Chlorocebus sabaeus HDHD5 Haloacid dehalogenase like hydrolase domain containing 5

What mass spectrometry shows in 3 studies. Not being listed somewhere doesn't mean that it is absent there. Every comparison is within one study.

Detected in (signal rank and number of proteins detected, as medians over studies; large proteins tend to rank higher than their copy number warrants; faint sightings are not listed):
- Vero E6 cells (Chlorocebus sabaeus with Severe acute respiratory syndrome coronavirus 2) — rank 1600 of 4300 (2 studies, 1500 to 1700)
- Vero E6 cells — rank 1600 of 4000 (1 study)
- COS-7 cells — rank 5100 of 7900 (1 study)